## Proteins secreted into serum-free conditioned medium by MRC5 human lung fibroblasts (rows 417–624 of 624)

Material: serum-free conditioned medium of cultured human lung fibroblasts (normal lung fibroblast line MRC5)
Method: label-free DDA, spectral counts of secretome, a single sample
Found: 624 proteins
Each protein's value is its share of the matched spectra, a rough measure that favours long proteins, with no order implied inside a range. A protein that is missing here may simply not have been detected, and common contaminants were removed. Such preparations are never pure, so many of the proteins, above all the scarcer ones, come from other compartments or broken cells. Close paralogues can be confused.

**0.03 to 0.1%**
ANGPT1 (Angiopoietin-1) [Q15389]: known location: secreted; AP2B1 (AP-2 complex subunit beta) [P63010]: known location: cell membrane and membrane; CANX (Calnexin) [P27824]: known location: endoplasmic reticulum and mitochondrion; CAPN2 (Calpain-2 catalytic subunit) [P17655]: known location: cytoplasm and cell membrane; CBR1 (Carbonyl reductase [NADPH] 1) [P16152]: known location: cytoplasm; CBX1 (Chromobox protein homolog 1) [P83916]: known location: nucleus; CDH13 (Cadherin-13) [P55290]: known location: cell membrane and cytoplasm; CHID1 (Chitinase domain-containing protein 1) [Q9BWS9]: known location: secreted and lysosome; CNPY2 (Protein canopy homolog 2) [Q9Y2B0]: known location: endoplasmic reticulum; DDX39B (Spliceosome RNA helicase DDX39B) [Q13838]: known location: nucleus and cytoplasm.
EEF1B2 (Elongation factor 1-beta) [P24534]; FBLN2 (Fibulin-2) [P98095]: known location: secreted and extracellular space; GALNS (N-acetylgalactosamine-6-sulfatase) [P34059]: known location: lysosome; GOLM1 (Golgi membrane protein 1) [Q8NBJ4]: known location: Golgi; HMGA1 (High mobility group protein HMG-I/HMG-Y) [P17096]: known location: nucleus and chromosome; HNRNPC (Heterogeneous nuclear ribonucleoproteins C1/C2) [P07910]: known location: nucleus; ILF3 (Interleukin enhancer-binding factor 3) [Q12906]: known location: nucleus and nucleolus; ITGBL1 (Integrin beta-like protein 1) [O95965]: known location: secreted; LAMP1 (Lysosome-associated membrane glycoprotein 1) [P11279]: known location: lysosome and endosome membrane; LOXL3 (Lysyl oxidase homolog 3) [P58215]: known location: secreted and extracellular space.
MANBA (Beta-mannosidase) [O00462]: known location: lysosome; NRP2 (Neuropilin-2) [O60462]: known location: membrane and secreted; PHPT1 (14 kDa phosphohistidine phosphatase) [Q9NRX4]: known location: cytoplasm; PSMA2 (Proteasome subunit alpha type-2) [P25787]: known location: cytoplasm and nucleus; PSMB1 (Proteasome subunit beta type-1) [P20618]: known location: cytoplasm and nucleus; PTGDS (Prostaglandin-H2 D-isomerase) [P41222]: known location: rough endoplasmic reticulum and nucleus; PTMS (Parathymosin) [P20962]; PTN (Pleiotrophin) [P21246]: known location: secreted; PVR (Poliovirus receptor) [P15151]: known location: cell membrane and secreted; RPL10A (Large ribosomal subunit protein uL1) [P62906]: known location: cytoplasm.
RPLP0 (Large ribosomal subunit protein uL10) [P05388]: known location: nucleus and cytoplasm; SEMA5A (Semaphorin-5A) [Q13591]: known location: membrane; SEPTIN7 (Septin-7) [Q16181]: known location: cytoplasm and chromosome; SYNCRIP (Heterogeneous nuclear ribonucleoprotein Q) [O60506]: known location: cytoplasm and microsome; TALDO1 (Transaldolase) [P37837]: known location: nucleus and cytoplasm; VPS35 (Vacuolar protein sorting-associated protein 35) [Q96QK1]: known location: cytoplasm and membrane.

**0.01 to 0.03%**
ACAT2 (Acetyl-CoA acetyltransferase, cytosolic) [Q9BWD1]: known location: cytoplasm and cytosol; ACTR2 (Actin-related protein 2) [P61160]: known location: cytoplasm and cytoskeleton; ADAMTS2 (A disintegrin and metalloproteinase with thrombospondin motifs 2) [O95450]: known location: secreted and extracellular space; AKR1A1 (Aldo-keto reductase family 1 member A1) [P14550]: known location: cytoplasm and cytosol; AKR1B1 (Aldo-keto reductase family 1 member B1) [P15121]: known location: cytoplasm; ALDOC (Fructose-bisphosphate aldolase C) [P09972]; ANP32A (Acidic leucine-rich nuclear phosphoprotein 32 family member A) [P39687]: known location: nucleus and cytoplasm; ANTXR1 (Anthrax toxin receptor 1) [Q9H6X2]: known location: cell membrane and cell projection; ANXA4 (Annexin A4) [P09525]: known location: zymogen granule membrane; APLP2 (Amyloid beta precursor like protein 2) [Q06481]: known location: cell membrane and nucleus; ARPC1B (Actin-related protein 2/3 complex subunit 1B) [O15143]: known location: cytoplasm and cytoskeleton; ARPC3 (Actin-related protein 2/3 complex subunit 3) [O15145]: known location: cytoplasm and cytoskeleton; ARPC4 (Actin-related protein 2/3 complex subunit 4) [P59998]: known location: cytoplasm and cytoskeleton; ASPH (Aspartyl/asparaginyl beta-hydroxylase) [Q12797]: known location: endoplasmic reticulum and sarcoplasmic reticulum membrane; ATIC (Bifunctional purine biosynthesis protein ATIC) [P31939]: known location: cytoplasm and cytosol; ATP5F1A (ATP synthase F(1) complex subunit alpha, mitochondrial) [P25705]: known location: mitochondrion and cell membrane; ATP6V1A (V-type proton ATPase catalytic subunit A) [P38606]: known location: cytoplasm and cytosol; AXL (Tyrosine-protein kinase receptor UFO) [P30530]: known location: cell membrane; B4GALT1 (Beta-1,4-galactosyltransferase 1) [P15291]: known location: Golgi and cell membrane; BANF1 (Barrier-to-autointegration factor) [O75531]: known location: nucleus and chromosome; BSG (Basigin) [P35613]: known location: melanosome and cell membrane.
C1QBP (Complement component 1 Q subcomponent-binding protein, mitochondrial) [Q07021]: known location: mitochondrion and nucleus; CBX3 (Chromobox protein homolog 3) [Q13185]: known location: nucleus; CCT3 (T-complex protein 1 subunit gamma) [P49368]: known location: cytoplasm; CCT4 (T-complex protein 1 subunit delta) [P50991]: known location: cytoplasm and melanosome; CCT5 (T-complex protein 1 subunit epsilon) [P48643]: known location: cytoplasm and cytoskeleton; CCT6A (T-complex protein 1 subunit zeta) [P40227]: known location: cytoplasm; CCT7 (T-complex protein 1 subunit eta) [Q99832]: known location: cytoplasm; CD9 (CD9 antigen) [P21926]: known location: cell membrane and membrane; CEMIP (Cell migration-inducing and hyaluronan-binding protein) [Q8WUJ3]: known location: nucleus and cytoplasm; CLTA (Clathrin light chain A) [P09496]: known location: cytoplasmic vesicle membrane and membrane; CMPK1 (UMP-CMP kinase) [P30085]: known location: nucleus and cytoplasm; CNDP2 (Cytosolic non-specific dipeptidase) [Q96KP4]: known location: cytoplasm; COL16A1 (Collagen alpha-1(XVI) chain) [Q07092]: known location: secreted and extracellular space; COPE (Coatomer subunit epsilon) [O14579]: known location: cytoplasm and Golgi; COPG1 (Coatomer subunit gamma-1) [Q9Y678]: known location: cytoplasm and Golgi; CORO1B (Coronin-1B) [Q9BR76]: known location: cytoplasm and cytoskeleton; CPQ (Carboxypeptidase Q) [Q9Y646]: known location: endoplasmic reticulum and Golgi; CS (Citrate synthase, mitochondrial) [O75390]: known location: mitochondrion; CSTB (Cystatin-B) [P04080]: known location: cytoplasm and nucleus; CTBS (Di-N-acetylchitobiase) [Q01459]: known location: lysosome; CTTN (Src substrate cortactin) [Q14247]: known location: cytoplasm and cytoskeleton.
DCTN1 (Dynactin subunit 1) [Q14203]: known location: cytoplasm and cytoskeleton; DCTN2 (Dynactin subunit 2) [Q13561]: known location: cytoplasm and cytoskeleton; DDX1 (ATP-dependent RNA helicase DDX1) [Q92499]: known location: nucleus and cytoplasm; DNASE2 (Deoxyribonuclease-2-alpha) [O00115]: known location: lysosome; EEF1D (Elongation factor 1-delta) [P29692]: known location: nucleus; EHD1 (EH domain-containing protein 1) [Q9H4M9]: known location: recycling endosome membrane and early endosome membrane; EIF4G1 (Eukaryotic translation initiation factor 4 gamma 1) [Q04637]: known location: cytoplasm and nucleus; EIF6 (Eukaryotic translation initiation factor 6) [P56537]: known location: cytoplasm and nucleus; EXTL2 (Exostosin-like 2) [Q9UBQ6]: known location: endoplasmic reticulum and secreted; FABP5 (Fatty acid-binding protein 5) [Q01469]: known location: cytoplasm and nucleus; FKBP1A (Peptidyl-prolyl cis-trans isomerase FKBP1A) [P62942]: known location: cytoplasm and cytosol; GALNT6 (Polypeptide N-acetylgalactosaminyltransferase 6) [Q8NCL4]: known location: Golgi; GBE1 (1,4-alpha-glucan-branching enzyme) [Q04446]; GBP1 (Guanylate-binding protein 1) [P32455]: known location: cytoplasmic vesicle membrane and Golgi; GDI1 (Rab GDP dissociation inhibitor alpha) [P31150]: known location: cytoplasm and Golgi; GFRA1 (GDNF family receptor alpha-1) [P56159]: known location: cell membrane and Golgi; GNS (N-acetylglucosamine-6-sulfatase) [P15586]: known location: lysosome; H2AC1/H2AC21/H2AX (Histone H2A type 1-A) [Q96QV6]: known location: nucleus and chromosome; H2AC4/H2AC6/H2AC7/… (Histone H2A type 1-B/E) [P04908]: known location: nucleus and chromosome; H3C1 (Histone H3.1) [P68431]: known location: nucleus and chromosome; HARS1 (Histidine--tRNA ligase, cytoplasmic) [P12081]: known location: cytoplasm.
HDGF (Hepatoma-derived growth factor) [P51858]: known location: nucleus and cytoplasm; HLA-B (HLA class I histocompatibility antigen, B alpha chain) [P01889]: known location: cell membrane and endoplasmic reticulum; HMGA2 (High mobility group protein HMGI-C) [P52926]: known location: nucleus; HMGN1 (Non-histone chromosomal protein HMG-14) [P05114]: known location: nucleus and cytoplasm; HNRNPD (Heterogeneous nuclear ribonucleoprotein D0) [Q14103]: known location: nucleus and cytoplasm; HNRNPH1 (Heterogeneous nuclear ribonucleoprotein H) [P31943]: known location: nucleus and nucleoplasm; HNRNPL (Heterogeneous nuclear ribonucleoprotein L) [P14866]: known location: nucleus and nucleoplasm; HPRT1 (Hypoxanthine-guanine phosphoribosyltransferase) [P00492]: known location: cytoplasm; HSPA13 (Heat shock 70 kDa protein 13) [P48723]: known location: microsome and endoplasmic reticulum; IDH1 (Isocitrate dehydrogenase [NADP] cytoplasmic) [O75874]: known location: cytoplasm and cytosol; ITGA2 (Integrin alpha-2) [P17301]: known location: membrane; ITM2B (Integral membrane protein 2B) [Q9Y287]: known location: Golgi and cell membrane; KIF5B (Kinesin-1 heavy chain) [P33176]: known location: cytoplasm and cytoskeleton; KISS1 (Metastasis-suppressor KiSS-1) [Q15726]: known location: secreted; LAYN (Layilin) [Q6UX15]: known location: membrane; LGALS3 (Galectin-3) [P17931]: known location: cytoplasm and nucleus; LMAN2 (Vesicular integral-membrane protein VIP36) [Q12907]: known location: endoplasmic reticulum and Golgi; LRPPRC (Leucine-rich PPR motif-containing protein, mitochondrial) [P42704]: known location: mitochondrion and nucleus; LRRC59 (Leucine-rich repeat-containing protein 59) [Q96AG4]: known location: microsome membrane and endoplasmic reticulum; MAN1A1 (Mannosyl-oligosaccharide 1,2-alpha-mannosidase IA) [P33908]: known location: Golgi; MAP1A (Microtubule-associated protein 1A) [P78559]: known location: cytoplasm and cytoskeleton.
MBTPS1 (Membrane-bound transcription factor site-1 protease) [Q14703]: known location: endoplasmic reticulum and Golgi; MCAM (Cell surface glycoprotein MUC18) [P43121]: known location: membrane; MDH1 (Malate dehydrogenase, cytoplasmic) [P40925]: known location: cytoplasm and cytosol; ME1 (NADP-dependent malic enzyme) [P48163]: known location: cytoplasm; MEGF8 (Multiple epidermal growth factor-like domains protein 8) [Q7Z7M0]: known location: membrane; MGAT1 (Alpha-1,3-mannosyl-glycoprotein 2-beta-N-acetylglucosaminyltransferase) [P26572]: known location: Golgi and cytoplasm; MT1B (Metallothionein-1B) [P07438]; MYDGF (Myeloid-derived growth factor) [Q969H8]: known location: secreted and endoplasmic reticulum; MYLK (Myosin light chain kinase, smooth muscle) [Q15746]: known location: cytoplasm and cell projection; NAGLU (Alpha-N-acetylglucosaminidase) [P54802]: known location: lysosome; NAP1L1 (Nucleosome assembly protein 1-like 1) [P55209]: known location: nucleus and melanosome; NEDD8 (Ubiquitin-like protein NEDD8) [Q15843]: known location: nucleus; NENF (Neudesin) [Q9UMX5]: known location: secreted and extracellular space; NOMO1/NOMO2/NOMO3 (BOS complex subunit NOMO1) [Q15155]: known location: endoplasmic reticulum; NUMA1 (Nuclear mitotic apparatus protein 1) [Q14980]: known location: nucleus and nucleoplasm; NUTF2 (Nuclear transport factor 2) [P61970]: known location: cytoplasm and cytosol; OLFML2A (Olfactomedin-like protein 2A) [Q68BL7]: known location: secreted; PA2G4 (Proliferation-associated protein 2G4) [Q9UQ80]: known location: cytoplasm and nucleus; PAFAH1B1 (Platelet-activating factor acetylhydrolase IB subunit beta) [P43034]: known location: cytoplasm and cytoskeleton; PALLD (Palladin) [Q8WX93]: known location: cytoplasm and cytoskeleton; PCBP1 (Poly(rC)-binding protein 1) [Q15365]: known location: nucleus and cytoplasm.
PCNA (Proliferating cell nuclear antigen) [P12004]: known location: nucleus; PDGFRB (Platelet-derived growth factor receptor beta) [P09619]: known location: cell membrane and cytoplasmic vesicle; PDLIM7 (PDZ and LIM domain protein 7) [Q9NR12]: known location: cytoplasm and cytoskeleton; PEPD (Xaa-Pro dipeptidase) [P12955]; PGLS (6-phosphogluconolactonase) [O95336]: known location: cytoplasm; PLAU (Urokinase-type plasminogen activator) [P00749]: known location: secreted; PLD3 (5'-3' exonuclease PLD3) [Q8IV08]: known location: endoplasmic reticulum and lysosome; PLOD2 (Procollagen-lysine,2-oxoglutarate 5-dioxygenase 2) [O00469]: known location: rough endoplasmic reticulum membrane; PLSCR3 (Phospholipid scramblase 3) [Q9NRY6]: known location: mitochondrion and nucleus; PNP (Purine nucleoside phosphorylase) [P00491]: known location: cytoplasm; PODN (Podocan) [Q7Z5L7]: known location: secreted and extracellular space; PPP1R14B (Protein phosphatase 1 regulatory subunit 14B) [Q96C90]: known location: cytoplasm; PRDX3 (Thioredoxin-dependent peroxide reductase, mitochondrial) [P30048]: known location: mitochondrion and cytoplasm; PRDX4 (Peroxiredoxin-4) [Q13162]: known location: cytoplasm and endoplasmic reticulum; PRDX5 (Peroxiredoxin-5, mitochondrial) [P30044]: known location: mitochondrion and cytoplasm; PRNP (Major prion protein) [P04156]: known location: cell membrane and Golgi; PROCR (Endothelial protein C receptor) [Q9UNN8]: known location: membrane; PROS1 (Vitamin K-dependent protein S) [P07225]: known location: secreted; PSAT1 (Phosphoserine aminotransferase) [Q9Y617]; PSMA3 (Proteasome subunit alpha type-3) [P25788]: known location: cytoplasm and nucleus; PSMA5 (Proteasome subunit alpha type-5) [P28066]: known location: cytoplasm and nucleus.
PSMB4 (Proteasome subunit beta type-4) [P28070]: known location: cytoplasm and nucleus; PSMB7 (Proteasome subunit beta type-7) [Q99436]: known location: cytoplasm and nucleus; PTGR1 (Prostaglandin reductase 1) [Q14914]: known location: cytoplasm; PTPRS (Receptor-type tyrosine-protein phosphatase S) [Q13332]: known location: cell membrane and cell projection; RAB1A/RAB1B (Ras-related protein Rab-1A) [P62820]: known location: Golgi and endoplasmic reticulum; RAC1 (Ras-related C3 botulinum toxin substrate 1) [P63000]: known location: cell membrane and melanosome; RAN (GTP-binding nuclear protein Ran) [P62826]: known location: nucleus and cytoplasm; RAP1A/RAP1B/RAP1BL (Ras-related protein Rap-1A) [P62834]: known location: cell membrane and cytoplasm; RBBP4/RBBP7 (Histone-binding protein RBBP4) [Q09028]: known location: nucleus and chromosome; RECK (Reversion-inducing cysteine-rich protein with Kazal motifs) [O95980]: known location: cell membrane; RPL12 (Large ribosomal subunit protein uL11) [P30050]: known location: cytoplasm; RPLP1 (Large ribosomal subunit protein P1) [P05386]; RPS4X (Small ribosomal subunit protein eS4, X isoform) [P62701]: known location: cytoplasm and nucleus; RPS8 (Small ribosomal subunit protein eS8) [P62241]: known location: cytoplasm and membrane; RPS9 (Small ribosomal subunit protein uS4) [P46781]: known location: cytoplasm and nucleus; S100A10 (Protein S100-A10) [P60903]; S100A13 (Protein S100-A13) [Q99584]: known location: cytoplasm and secreted; S100A16 (Protein S100-A16) [Q96FQ6]: known location: nucleus and nucleolus; SARS1 (Serine--tRNA ligase, cytoplasmic) [P49591]: known location: cytoplasm and nucleus; SCRN1 (Secernin-1) [Q12765]: known location: cytoplasm; SEC23A (Protein transport protein Sec23A) [Q15436]: known location: cytoplasmic vesicle and copii-coated vesicle membrane.
SELENOM (Selenoprotein M) [Q8WWX9]: known location: cytoplasm and perinuclear region; SERPINB6 (Serpin B6) [P35237]: known location: cytoplasm; SFPQ (Splicing factor, proline- and glutamine-rich) [P23246]: known location: nucleus and cytoplasm; SLC1A5 (Neutral amino acid transporter B(0)) [Q15758]: known location: cell membrane and melanosome; SMS (Spermine synthase) [P52788]; SNRPD3 (Small nuclear ribonucleoprotein Sm D3) [P62318]: known location: cytoplasm and cytosol; SPOCK1 (Testican-1) [Q08629]: known location: secreted and extracellular space; SRGN (Serglycin) [P10124]: known location: cytoplasmic granule and cytolytic granule; SRPX (Sushi repeat-containing protein SRPX) [P78539]: known location: cell surface; SSB (Lupus La protein) [P05455]: known location: nucleus; TBCA (Tubulin-specific chaperone A) [O75347]: known location: cytoplasm and cytoskeleton; TGFB2 (Transforming growth factor beta-2 proprotein) [P61812]: known location: secreted and extracellular space; THBS3 (Thrombospondin-3) [P49746]; TPD52L2 (Tumor protein D54) [O43399]; TSNAX (Translin-associated protein X) [Q99598]: known location: cytoplasm and perinuclear region; TTYH3 (Protein tweety homolog 3) [Q9C0H2]: known location: cell membrane; TUBA3E (Tubulin alpha-3E chain) [Q6PEY2]: known location: cytoplasm and cytoskeleton; TWF2 (Twinfilin-2) [Q6IBS0]: known location: cytoplasm and cytoskeleton; TXNDC17 (Thioredoxin domain-containing protein 17) [Q9BRA2]: known location: cytoplasm; UBE2L3 (Ubiquitin-conjugating enzyme E2 L3) [P68036]: known location: nucleus and cytoplasm; UGGT1 (UDP-glucose:glycoprotein glucosyltransferase 1) [Q9NYU2]: known location: endoplasmic reticulum.
VASP (Vasodilator-stimulated phosphoprotein) [P50552]: known location: cytoplasm and cytoskeleton; VAT1 (Synaptic vesicle membrane protein VAT-1 homolog) [Q99536]: known location: cytoplasm and mitochondrion; XPO1 (Exportin-1) [O14980]: known location: cytoplasm and nucleus; YWHAH (14-3-3 protein eta) [Q04917].